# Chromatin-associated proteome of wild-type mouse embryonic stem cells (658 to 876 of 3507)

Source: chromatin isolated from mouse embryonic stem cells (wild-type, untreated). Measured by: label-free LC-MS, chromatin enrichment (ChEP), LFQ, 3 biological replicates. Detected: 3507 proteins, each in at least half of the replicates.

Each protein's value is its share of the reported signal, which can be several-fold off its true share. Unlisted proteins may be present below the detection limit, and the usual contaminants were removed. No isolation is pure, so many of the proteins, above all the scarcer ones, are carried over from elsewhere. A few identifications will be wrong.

S-adenosylmethionine synthase isoform type-2 (Mat2a): 0.029%; Phosphoglycerate mutase 1 (Pgam1): 0.029%; DNA ligase 3 (Lig3): 0.029%, known location: nucleus; Protein MAK16 homolog (Mak16): 0.029%, known location: nucleus and nucleolus; Cohesin subunit SA-2 (Stag2): 0.029%, known location: nucleus and chromosome; Bifunctional phosphoribosylaminoimidazole carboxylase/phosphoribosylaminoimidazole succinocarboxamide synthetase (Paics): 0.029%; B-TFIID TATA-box binding protein associated factor 1 (Btaf1): 0.029%; Multifunctional protein CAD (Cad): 0.029%, known location: cytoplasm and nucleus; Zinc finger protein 281 (Znf281): 0.029%, known location: nucleus; Transcription factor Gibbin (Ahdc1): 0.029%, known location: nucleus and chromosome; Translationally-controlled tumor protein (Tpt1): 0.029%, known location: cytoplasm; Zinc finger CCCH domain-containing protein 4 (Zc3h4): 0.029%, known location: chromosome; PHD finger protein 3 (Phf3): 0.029%; RNA N(6)-adenosine-methyltransferase METTL16 (Mettl16): 0.029%, known location: nucleus and cytoplasm; Spermatid perinuclear RNA-binding protein (Strbp): 0.029%, known location: cytoplasm and cytoskeleton; Nitric oxide synthase-interacting protein (Nosip): 0.029%, known location: cytoplasm and nucleus; Zinc finger CCCH domain-containing protein 14 (Zc3h14): 0.029%, known location: nucleus; Nuclear inhibitor of protein phosphatase 1 (Ppp1r8): 0.028%, known location: nucleus; U3 small nucleolar RNA-associated protein 25 homolog (Utp25): 0.028%, known location: nucleus and nucleolus; Transcription elongation factor A protein 3 (Tcea3): 0.028%, known location: nucleus; Nipped-B-like protein (Nipbl): 0.028%, known location: nucleus and chromosome.
Leucine--tRNA ligase, cytoplasmic (Lars1): 0.028%, known location: cytoplasm; SWI/SNF-related matrix-associated actin-dependent regulator of chromatin subfamily E member 1 (Smarce1): 0.028%, known location: nucleus; Eukaryotic translation initiation factor 3 subunit A (Eif3a): 0.028%, known location: cytoplasm and cytoskeleton; ATP-dependent RNA helicase DDX50 (Ddx50): 0.028%, known location: nucleus and nucleolus; Microfibrillar-associated protein 1 (Mfap1): 0.028%; Notchless protein homolog 1 (Nle1): 0.028%, known location: nucleus and nucleolus; Adenylyltransferase and sulfurtransferase MOCS3 (Mocs3): 0.028%, known location: cytoplasm and cytosol; Histone-lysine N-methyltransferase EHMT1 (Ehmt1): 0.028%, known location: nucleus and chromosome; M-phase phosphoprotein 8 (Mphosph8): 0.028%, known location: nucleus and chromosome; Swi5-dependent recombination DNA repair protein 1 homolog (Sfr1): 0.028%, known location: nucleus; Protein lin-28 homolog A (Lin28a): 0.028%, known location: cytoplasm and rough endoplasmic reticulum; Heterogeneous nuclear ribonucleoprotein Q (Syncrip): 0.028%, known location: nucleus and nucleoplasm; RNA-binding protein 8A (Rbm8a): 0.027%, known location: nucleus and cytoplasm; Exportin-T (Xpot): 0.027%, known location: nucleus and cytoplasm; Sperm-associated antigen 7 (Spag7): 0.027%, known location: nucleus; Zinc finger protein 1005 (Zfp1005): 0.027%; Pre-mRNA-splicing factor SPF27 (Bcas2): 0.027%, known location: nucleus and nucleolus; Serine/arginine-rich splicing factor 9 (Srsf9): 0.027%, known location: nucleus; Histone deacetylase 2 (Hdac2): 0.027%, known location: nucleus and cytoplasm; Periodic tryptophan protein 1 homolog (Pwp1): 0.027%, known location: nucleus and nucleolus; Pseudouridylate synthase 7 homolog (Pus7): 0.027%, known location: nucleus.
Aurora kinase B (Aurkb): 0.027%, known location: nucleus and chromosome; U2 small nuclear ribonucleoprotein B'' (Snrpb2): 0.026%, known location: nucleus; Ribosome biogenesis protein NOP53 (Nop53): 0.026%, known location: nucleus and nucleolus; Small ribosomal subunit protein uS11 (Rps14): 0.026%, known location: cytoplasm and nucleus; Uridine 5'-monophosphate synthase (Umps): 0.026%; Survival of motor neuron-related-splicing factor 30 (Smndc1): 0.026%, known location: nucleus and cajal body; Small ribosomal subunit protein uS4 (Rps9): 0.026%, known location: cytoplasm and nucleus; Histone acetyltransferase KAT6B (Kat6b): 0.026%, known location: nucleus; Developmental pluripotency-associated protein 4 (Dppa4): 0.026%, known location: nucleus; Centromere protein V (Cenpv): 0.026%, known location: chromosome and centromere; Glutaredoxin-3 (Glrx3): 0.026%, known location: cytoplasm and cytosol; THO complex subunit 1 (Thoc1): 0.026%, known location: nucleus and nucleoplasm; tRNA-dihydrouridine(47) synthase [NAD(P)(+)]-like (Dus3l): 0.026%; Activated RNA polymerase II transcriptional coactivator p15 (Sub1): 0.026%, known location: nucleus; Tight junction protein 2 (Tjp2): 0.026%, known location: cell junction and adherens junction; Large ribosomal subunit protein eL18 (Rpl18): 0.026%, known location: cytoplasm and cytosol; Splicing factor 3A subunit 2 (Sf3a2): 0.026%, known location: nucleus; AP-2 complex subunit alpha-1 (Ap2a1): 0.026%, known location: cell membrane and membrane; DBF4-type zinc finger-containing protein 2 homolog (Zdbf2): 0.026%; Ran-binding protein 3 (Ranbp3): 0.026%, known location: cytoplasm and nucleus; Nuclear receptor subfamily 0 group B member 1 (Nr0b1): 0.026%, known location: nucleus and cytoplasm.
General transcription factor IIE subunit 1 (Gtf2e1): 0.026%, known location: nucleus; General transcription factor IIE subunit 2 (Gtf2e2): 0.025%, known location: nucleus; Poly(A) polymerase alpha (Papola): 0.025%, known location: nucleus; Proliferation-associated protein 2G4 (Pa2g4): 0.025%, known location: cytoplasm and nucleus; Transformer-2 protein homolog alpha (Tra2a): 0.025%, known location: nucleus; Cleavage stimulation factor subunit 2 tau variant (Cstf2t): 0.025%, known location: nucleus; Ribosomal protein S6 kinase alpha-1 (Rps6ka1): 0.025%, known location: nucleus and cytoplasm; Parkinson disease protein 7 homolog (Park7): 0.025%, known location: cell membrane and cytoplasm; Golgin B1 (Golgb1): 0.025%; Cohesin subunit SA-1 (Stag1): 0.025%, known location: nucleus and chromosome; Ubiquitin conjugation factor E4 B (Ube4b): 0.025%, known location: cytoplasm and nucleus; Peroxiredoxin-2 (Prdx2): 0.025%, known location: cytoplasm; DNA polymerase delta subunit 2 (Pold2): 0.025%, known location: nucleus; Heterogeneous nuclear ribonucleoprotein H2 (Hnrnph2): 0.025%, known location: nucleus and nucleoplasm; Germinal-center associated nuclear protein (Mcm3ap): 0.025%, known location: cytoplasm and nucleus; ATP-binding cassette sub-family E member 1 (Abce1): 0.025%, known location: cytoplasm and mitochondrion; DNA primase large subunit (Prim2): 0.025%; Mini-chromosome maintenance complex-binding protein (Mcmbp): 0.025%, known location: nucleus; General transcription factor 3C polypeptide 1 (Gtf3c1): 0.025%, known location: nucleus; RNA-binding protein 12 (Rbm12): 0.025%, known location: nucleus; Eukaryotic translation initiation factor 4H (Eif4h): 0.025%, known location: cytoplasm and perinuclear region.
Anamorsin (Ciapin1): 0.024%, known location: cytoplasm and nucleus; WD repeat-containing protein 76 (Wdr76): 0.024%; RNA exonuclease 4 (Rexo4): 0.024%, known location: nucleus and nucleolus; 26S proteasome regulatory subunit 7 (Psmc2): 0.024%, known location: cytoplasm; S1 RNA-binding domain-containing protein 1 (Srbd1): 0.024%; Calponin-3 (Cnn3): 0.024%; E1A-binding protein p400 (Ep400): 0.024%, known location: nucleus; Small ribosomal subunit protein uS3 (Rps3): 0.024%, known location: cytoplasm and nucleus; Peroxiredoxin-4 (Prdx4): 0.024%, known location: cytoplasm and endoplasmic reticulum; Protein regulator of cytokinesis 1 (Prc1): 0.024%; Transcriptional regulator QRICH1 (Qrich1): 0.024%, known location: nucleus and cytoplasm; Pre-rRNA-processing protein TSR1 homolog (Tsr1): 0.024%, known location: nucleus and nucleolus; Zinc finger CCHC domain-containing protein 8 (Zcchc8): 0.024%, known location: nucleus and nucleoplasm; Thioredoxin (Txn): 0.024%, known location: nucleus and cytoplasm; Protein KRI1 homolog (Kri1): 0.024%; Integrator complex subunit 7 (Ints7): 0.024%, known location: nucleus and chromosome; Transmembrane protein 209 (Tmem209): 0.024%, known location: membrane and nucleus; Ribosomal RNA-processing protein 7 homolog A (Rrp7a): 0.024%, known location: nucleus and nucleolus; ATPase MORC2A (Morc2a): 0.024%, known location: nucleus and cytoplasm; BRCA2 and CDKN1A-interacting protein (Bccip): 0.024%, known location: nucleus and cytoplasm; mRNA export factor (Rae1): 0.023%, known location: cytoplasm and nucleus.
Large ribosomal subunit protein eL30 (Rpl30): 0.023%, known location: cytoplasm; La-related protein 7 (Larp7): 0.023%, known location: nucleus and nucleoplasm; UBX domain-containing protein 7 (Ubxn7): 0.023%, known location: nucleus; Endoplasmic reticulum chaperone BiP (Hspa5): 0.023%, known location: endoplasmic reticulum and melanosome; DDB1- and CUL4-associated factor 1 (Dcaf1): 0.023%, known location: cytoplasm and nucleus; Large ribosomal subunit protein eL15 (Rpl15): 0.023%, known location: cytoplasm; Thioredoxin-like protein 1 (Txnl1): 0.023%, known location: cytoplasm and nucleus; Peptidyl-prolyl cis-trans isomerase G (Ppig): 0.023%, known location: nucleus; Cullin-2 (Cul2): 0.023%, known location: nucleus; Small ribosomal subunit protein eS7 (Rps7): 0.023%, known location: cytoplasm and cytoskeleton; Protein FRG1 (Frg1): 0.023%, known location: nucleus and cajal body; Double-strand break repair protein MRE11 (Mre11): 0.023%, known location: nucleus and chromosome; Breast cancer type 1 susceptibility protein homolog (Brca1): 0.023%, known location: nucleus and chromosome; Bifunctional glutamate/proline--tRNA ligase (Eprs1): 0.023%, known location: cytoplasm and cytosol; Probable ATP-dependent RNA helicase DDX49 (Ddx49): 0.023%, known location: nucleus and nucleolus; Non-SMC condensin I complex, subunit G (Ncapg): 0.023%; BUB3-interacting and GLEBS motif-containing protein ZNF207 (Znf207): 0.023%, known location: nucleus and chromosome; Chromatin target of PRMT1 protein (Chtop): 0.023%, known location: nucleus and nucleolus; UBX domain-containing protein 1 (Ubxn1): 0.023%, known location: cytoplasm; Multifunctional methyltransferase subunit TRM112-like protein (Trmt112): 0.023%, known location: nucleus and nucleoplasm; Soluble lamin-associated protein of 75 kDa (Fam169a): 0.023%, known location: nucleus.
Transcription initiation factor IIB (Gtf2b): 0.023%, known location: nucleus and chromosome; 26S proteasome regulatory subunit 8 (Psmc5): 0.023%, known location: cytoplasm and nucleus; CDK-activating kinase assembly factor MAT1 (Mnat1): 0.023%, known location: nucleus; PEST proteolytic signal-containing nuclear protein (Pcnp): 0.022%, known location: nucleus; NFATC2-interacting protein (Nfatc2ip): 0.022%, known location: nucleus and cytoplasm; SRY (sex determining region Y)-box 2 (Sox2): 0.022%; Large ribosomal subunit protein uL5 (Rpl11): 0.022%, known location: nucleus and nucleolus; REST corepressor 2 (Rcor2): 0.022%, known location: nucleus; Metastasis-associated protein MTA3 (Mta3): 0.022%, known location: nucleus and cytoplasm; Widely-interspaced zinc finger motifs (Wiz): 0.022%; DNA (cytosine-5)-methyltransferase 3A (Dnmt3a): 0.022%, known location: nucleus and chromosome; tRNA (uracil-5-)-methyltransferase homolog A (Trmt2a): 0.022%, known location: cytoplasm and cytosol; Cleavage stimulation factor subunit 1 (Cstf1): 0.022%, known location: nucleus; Something about silencing protein 10 (Utp3): 0.022%, known location: nucleus and nucleolus; Transcription factor 20 (Tcf20): 0.022%, known location: nucleus; E3 ubiquitin-protein ligase BRE1B (Rnf40): 0.022%, known location: nucleus; Integrator complex subunit 9 (Ints9): 0.022%, known location: nucleus and cytoplasm; TP53-binding protein 1 (Tp53bp1): 0.022%, known location: nucleus and chromosome; Peptidyl-prolyl cis-trans isomerase NIMA-interacting 1 (Pin1): 0.022%, known location: nucleus and cytoplasm; Peptidyl-prolyl cis-trans isomerase-like 1 (Ppil1): 0.022%, known location: nucleus; Nuclear receptor coactivator 3 (Ncoa3): 0.022%, known location: cytoplasm and nucleus.
Tensin-3 (Tns3): 0.022%, known location: cell junction and focal adhesion; RNA transcription, translation and transport factor protein (RTRAF): 0.022%, known location: nucleus and cytoplasm; Arginine/serine-rich coiled-coil protein 2 (Rsrc2): 0.022%; Transcriptional repressor protein YY1 (Yy1): 0.022%, known location: nucleus and cytoplasm; Little elongation complex subunit 1 (Ice1): 0.021%, known location: nucleus and cajal body; Probable ATP-dependent RNA helicase DDX41 (Ddx41): 0.021%, known location: nucleus and cytoplasm; Poly(A)-specific ribonuclease PARN (Parn): 0.021%, known location: nucleus and cytoplasm; Cleavage and polyadenylation specificity factor subunit 5 (Nudt21): 0.021%, known location: nucleus and cytoplasm; Nuclear receptor coactivator 5 (Ncoa5): 0.021%, known location: nucleus; eIF5-mimic protein 2 (Bzw1): 0.021%; D-3-phosphoglycerate dehydrogenase (Phgdh): 0.021%; Tight junction protein 1 (Tjp1): 0.021%, known location: cell membrane and cell junction; Eukaryotic translation initiation factor 3 subunit L (Eif3l): 0.021%, known location: cytoplasm; DNA topoisomerase 2-binding protein 1 (Topbp1): 0.021%, known location: nucleus and chromosome; Solute carrier family 4 (anion exchanger), member 1, adaptor protein (Slc4a1ap): 0.021%; Origin recognition complex subunit 2 (Orc2): 0.021%, known location: nucleus; RRP15-like protein (Rrp15): 0.021%; Thimet oligopeptidase (Thop1): 0.021%, known location: cytoplasm; Catenin beta-1 (Ctnnb1): 0.021%, known location: cytoplasm and nucleus; Junction plakoglobin (Jup): 0.021%, known location: cell junction and adherens junction; KH domain-containing RNA-binding protein QKI (Qki): 0.021%, known location: cytoplasm and nucleus.
U3 small nucleolar ribonucleoprotein protein IMP4 (Imp4): 0.021%, known location: nucleus and nucleolus; Titin (Ttn): 0.021%, known location: cytoplasm and nucleus; Elongation factor 1-delta (Eef1d): 0.021%, known location: nucleus; Endoplasmin (Hsp90b1): 0.021%, known location: endoplasmic reticulum and sarcoplasmic reticulum lumen; Large ribosomal subunit protein uL2 (Rpl8): 0.021%, known location: cytoplasm; Nuclear migration protein nudC (Nudc): 0.021%, known location: cytoplasm and cytoskeleton; Ataxin-10 (Atxn10): 0.02%, known location: cytoplasm and perinuclear region; 26S proteasome regulatory subunit 4 (Psmc1): 0.02%, known location: cytoplasm and nucleus; CWF19-like protein 2 (Cwf19l2): 0.02%; Mitogen-activated protein kinase 1 (Mapk1): 0.02%, known location: cytoplasm and cytoskeleton; CGG triplet repeat-binding protein 1 (Cggbp1): 0.02%, known location: nucleus; Arginine--tRNA ligase, cytoplasmic (Rars1): 0.02%, known location: cytoplasm and cytosol; Spliceosome-associated protein CWC27 homolog (Cwc27): 0.02%, known location: nucleus; Kinesin-like protein KIFC1 (Kifc1): 0.02%, known location: nucleus and cytoplasm; Nucleosome assembly protein 1-like 1 (Nap1l1): 0.02%, known location: nucleus and cytoplasm; Barrier-to-autointegration factor (Banf1): 0.02%, known location: nucleus and chromosome; SUMO-conjugating enzyme UBC9 (Ube2i): 0.02%, known location: nucleus and cytoplasm; Pre-mRNA-splicing factor RBM22 (Rbm22): 0.02%, known location: nucleus and cytoplasm; Nucleolar MIF4G domain-containing protein 1 (Nom1): 0.02%, known location: nucleus and nucleolus; Splicing factor 3B subunit 6 (Sf3b6): 0.02%, known location: nucleus; Structural maintenance of chromosomes protein 5 (Smc5): 0.02%, known location: nucleus and chromosome.
Zinc finger protein 512 (Znf512): 0.02%, known location: nucleus; RING-type E3 ubiquitin-protein ligase PPIL2 (Ppil2): 0.02%, known location: nucleus; 26S proteasome non-ATPase regulatory subunit 13 (Psmd13): 0.02%; Glutamate-rich WD repeat-containing protein 1 (Grwd1): 0.02%, known location: nucleus and nucleolus; SR-related CTD-associated factor 11 (Scaf11): 0.02%; Protein virilizer homolog (Virma): 0.019%, known location: nucleus and nucleoplasm; RNA-binding protein PNO1 (Pno1): 0.019%, known location: nucleus and nucleolus; Pre-mRNA-processing factor 17 (Cdc40): 0.019%, known location: nucleus; SURP and G-patch domain-containing protein 1 (Sugp1): 0.019%, known location: nucleus; Activator of 90 kDa heat shock protein ATPase homolog 1 (Ahsa1): 0.019%, known location: cytoplasm and cytosol; Destrin (Dstn): 0.019%; SR-related and CTD-associated factor 8 (Scaf8): 0.019%, known location: nucleus; Histone-lysine N-methyltransferase EHMT2 (Ehmt2): 0.019%, known location: nucleus and chromosome; Nicotinamide phosphoribosyltransferase (Nampt): 0.019%, known location: nucleus and cytoplasm; Origin recognition complex subunit 5 (Orc5): 0.019%, known location: nucleus and chromosome; WD repeat-containing protein 70 (Wdr70): 0.019%; Adenosine 5'-monophosphoramidase HINT1 (Hint1): 0.019%, known location: cytoplasm and nucleus; Ubiquitin carboxyl-terminal hydrolase 36 (Usp36): 0.019%, known location: nucleus and nucleolus; THO complex subunit 5 homolog (Thoc5): 0.019%, known location: nucleus and cytoplasm; NAD-dependent protein deacetylase sirtuin-1 (Sirt1): 0.019%, known location: nucleus and pml body; Origin recognition complex subunit 4 (Orc4): 0.019%, known location: nucleus.
Importin subunit alpha-4 (Kpna3): 0.019%, known location: cytoplasm and nucleus; Nucleoporin p58/p45 (Nup58): 0.019%, known location: nucleus and nuclear pore complex; Histone-lysine N-methyltransferase SETD1A (Setd1a): 0.019%, known location: nucleus and chromosome; 28S rRNA (uridine-N(3))-methyltransferase (Spout1): 0.019%, known location: cytoplasm and cytoskeleton; Importin-9 (Ipo9): 0.019%, known location: cytoplasm and nucleus; Coilin (Coil): 0.019%, known location: nucleus and cajal body; Breast cancer type 2 susceptibility protein homolog (Brca2): 0.019%, known location: nucleus and cytoplasm; Cell division cycle protein 23 homolog (Cdc23): 0.019%; Desmoplakin (Dsp): 0.019%, known location: cell junction and desmosome.